== Homo sapiens KBTBD4 (Kelch repeat and BTB domain-containing protein 4) ==

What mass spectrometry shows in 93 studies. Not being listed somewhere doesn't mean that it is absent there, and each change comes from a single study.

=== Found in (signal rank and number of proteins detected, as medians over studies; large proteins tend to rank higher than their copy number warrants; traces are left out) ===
  NIH:OVCAR-3 cells — no. 1100 of 4900 (1 study)
  A2780 cells — no. 1400 of 4900 (1 study)
  vertebra bone marrow — no. 1500 of 5400 (1 study)
  CaOV3 cells — no. 1400 of 5000 (1 study)
  pelvis bone marrow — no. 1600 of 5500 (1 study)
  IGROV1 cells — no. 1600 of 5200 (1 study)
  ES-2 cells — no. 1600 of 4800 (1 study)
  SK-OV-3 cells — no. 2000 of 4900 (1 study)
  head and neck squamous cell carcinoma tumor — no. 2900 of 9200 (1 study)
  JHOC-5 cells — no. 2300 of 5100 (1 study)
  KURAMOCHI cells — no. 2300 of 5100 (1 study)
  Ramos cells — no. 3000 of 6600 (3 studies, 1000 to 4200)
  OVSAHO cells — no. 2700 of 5000 (1 study)
  pelvis — no. 2800 of 5400 (1 study)
  melanoma cells — no. 3300 of 7400 (1 study)
  A673 cells — no. 3100 of 6300 (1 study)
  LNCaP cells — no. 4000 of 8800 (1 study)
  pluripotent stem cells — no. 3300 of 5600 (1 study)
  IMR-90 cells — no. 4000 of 7500 (1 study)
  BLM cells — no. 4100 of 7700 (1 study)
  HT-1080 cells — no. 4400 of 8900 (1 study)
  OV81.2 cells — no. 4000 of 7200 (1 study)
  MM.1S cells — no. 4000 of 6800 (2 studies, 3600 to 4400)
  PC-3 cells — no. 4600 of 9000 (1 study)
  iPSC-derived dopaminergic neurons — no. 4600 of 8800 (1 study)
  induced pluripotent stem cells — no. 4600 of 8800 (4 studies, 2500 to 5300)
  HEK293 cells — no. 4700 of 9000 (2 studies, 3400 to 6000)
  osteoblasts — no. 4200 of 7100 (1 study)
  cerebral organoids — no. 3900 of 6100 (1 study)
  KM12C cells — no. 4100 of 6800 (1 study)
  NCI-H660 cells — no. 4900 of 9500 (1 study)
  JeKo-1 cells — no. 3800 of 5500 (1 study)
  SW620 cells — no. 4200 of 6800 (3 studies, 3600 to 4700)
  lymphoma cell lines — no. 4800 of 9100 (1 study)
  PANC-1 cells — no. 4700 of 8500 (2 studies, 4500 to 4900)
  OCI-Ly1 cells — no. 4600 of 7900 (1 study)
  Jurkat cells — no. 4400 of 7300 (4 studies, 4200 to 5000)
  articular chondrocytes — no. 4400 of 7200 (1 study)
  prostate cancer organoids — no. 4400 of 7100 (1 study)
  embryonic stem cells — no. 4900 of 9000 (1 study)
  K029A cells — no. 4200 of 6600 (1 study)
  giant cell tumor of bone cells — no. 4400 of 7000 (1 study)
  MCF-7 cells — no. 4800 of 8100 (4 studies, 4000 to 5200)
  embryoid bodies — no. 5300 of 9500 (1 study)
  umbilical vein endothelial cells — no. 4400 of 6500 (1 study)
  Ishikawa cells — no. 4500 of 6800 (1 study)
  OV231 cells — no. 4600 of 7200 (1 study)
  MDA-MB-468 cells — no. 5700 of 11000 (1 study)
  bone marrow mesenchymal stem cells — no. 4600 of 7100 (1 study)
  SK-MEL-147 cells — no. 4900 of 8000 (1 study)
  NCI-H1975 cells — no. 4900 of 7900 (1 study)
  NCI-H1568 cells — no. 4700 of 7200 (1 study)
  SK-MEL-2 cells — no. 5000 of 8000 (1 study)
  SH-SY5Y cells — no. 5200 of 8400 (5 studies, 4500 to 5700)
  TIG-3 cells — no. 4600 of 6700 (1 study)
  SW480 cells — no. 5100 of 8200 (4 studies, 3800 to 6300)
  U2OS cells — no. 5300 of 8700 (3 studies, 5200 to 5600)
  cultured cancer cells — no. 5200 of 8300 (1 study)
  A375 cells — no. 4800 of 7100 (2 studies, 4100 to 5600)
  U-87 MG cells — no. 4900 of 7400 (1 study)
  HT-29 cells — no. 5600 of 9400 (2 studies, 5400 to 5800)
  OVCAR-3 cells — no. 5400 of 8700 (2 studies, 4100 to 6700)
  osteosarcoma cells — no. 4900 of 7100 (1 study)
  LS1034 cells — no. 5300 of 7900 (1 study)
  GAMG cells — no. 5100 of 7400 (1 study)
  RKO cells — no. 5200 of 7400 (1 study)
  kidney tubular epithelial cells — no. 5800 of 9200 (1 study)
  HMy2.C1R cells — no. 5300 of 7700 (1 study)
  A549 cells — no. 5400 of 8100 (4 studies, 4600 to 6000)
  1321N1 cells — no. 6300 of 11000 (1 study)
  foreskin fibroblasts — no. 5700 of 9000 (1 study)
  MDA-MB-231 cells — no. 5900 of 9500 (2 studies, 5800 to 6100)
  HaCaT cells — no. 5900 of 9000 (2 studies, 5700 to 6200)
  DLD-1 cells — no. 6100 of 9300 (2 studies, 6000 to 6200)
  prostate cancer cells — no. 6300 of 9600 (1 study)
  HEK293T cells — no. 6300 of 9600 (3 studies, 3700 to 6600)
  lentoid bodies — no. 6000 of 8700 (1 study)
  D283 Med cells — no. 6300 of 9600 (1 study)
  HCT116 cells — no. 6100 of 8700 (3 studies, 4500 to 6800)
  LS180 cells — no. 6800 of 11000 (1 study)
  ovarian tumor — no. 6200 of 8900 (1 study)
  Huh7 cells — no. 6900 of 11000 (1 study)

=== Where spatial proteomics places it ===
  cytosol — U2OS cells, HEK293 cells, iNeurons
  nucleus — NCI-H2009 cells
  cytosol, including cytoskeleton — NCI-H322 cells

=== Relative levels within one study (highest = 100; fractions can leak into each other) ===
  T47D cells 100, CAL-51 cells 68, MCF7 cells 66, HCC38 cells 59, down to SUM149PT cells 48
  pelvis 100, vertebra 24

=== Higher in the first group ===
  14 days of differentiation (PBS) vs undifferentiated, in human neural stem cells differentiated in culture for 14 days vs human neural stem cells in culture: 1.9-fold (n=3)
  CB039 (24 h) vs DMSO, in human HCT-116 colon cancer cells: 1.6-fold (n=4)
  FLAG-UPF3A overexpression vs wild type, in human HEK293 cells: quantified only in UPF3A overexpression (n=4)
  MLN4924 (2 µM, 24 h) vs DMSO, in human HEK293T cells: 1.6-fold (n=3)
  Ngn2-induced neurons (18 days) vs hiPSCs, in human hiPSC-derived Ngn2-induced neurons vs human hiPSCs: 2.2-fold (n=2)
  iPSC 201B7 vs parental dermal fibroblasts, in human induced pluripotent stem cells 201B7 vs human dermal fibroblasts HDF1388 in culture: 5.7-fold (n=3)
  FGF4 (24 h) vs control, in human MCF-7 breast cancer cells: 1.6-fold (n=3)

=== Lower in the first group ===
  gemcitabine (20 nM, 24 h) vs untreated, in human A375 melanoma cells: 1.6-fold (n=3)
  triple-negative breast tumor vs matched adjacent non-tumor tissue, in surgically resected breast tissue from patients with triple-negative breast cancer: 2.6-fold (n=9)
  covalent PIN1 inhibitor CL41 vs DMSO, in cultured human cells: 1.7-fold (n=2)
  covalent PIN1 inhibitor CL71 vs DMSO, in cultured human cells: 1.5-fold (n=2)
  PHD2 and GSTP1 double knockout vs control, in human HT29 colorectal cancer cells: 1.5-fold (n=3)
  replicative senescent vs proliferative, in NP-40-soluble fraction of human IMR90 lung fibroblasts: 1.6-fold (n=4)
  DMAG-17 (3 days) vs untreated, in proliferative early-passage human IMR90 lung fibroblasts: 2.7-fold (n=3)
  palbociclib (7 days) vs DMSO, serum-free medium for the last 24 h, in human MDA-MB-231 breast cancer cells: 1.5-fold (n=3)
  day 18 vs day 0 of neuronal induction, 2D culture, in human ReNcell neural stem cells differentiated into neurons: 1.7-fold (n=2)
  differentiation for 10 days vs undifferentiated, wild type, in human SH-SY5Y neuroblastoma cells: 1.8-fold (n=3)
  MZ1-resistant vs parental, in human SUM159 breast cancer cells: 3.7-fold (n=4)

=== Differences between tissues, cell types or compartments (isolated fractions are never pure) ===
  nucleus vs cytosol, resting cells, in Homo sapiens CD4+ T cells: 2.2-fold lower (n=3)
  membrane/organelle fraction vs cytosol, resting cells, in Homo sapiens CD4+ T cells: 1.9-fold lower (n=3)
  FOXJ1-positive vs FOXJ1-negative epithelium, in laser-microdissected epithelial cells from human fallopian tube lesions and high-grade serous carcinoma: 1.6-fold higher (n=25)
  KURAMOCHI vs NIHOVCAR3 cells, in Homo sapiens: 1.6-fold lower (n=6)
  KURAMOCHI vs CAOV3 cells, in Homo sapiens: 1.5-fold lower (n=6)
  skull vs pelvis, in Homo sapiens: 5.5-fold lower (n=15)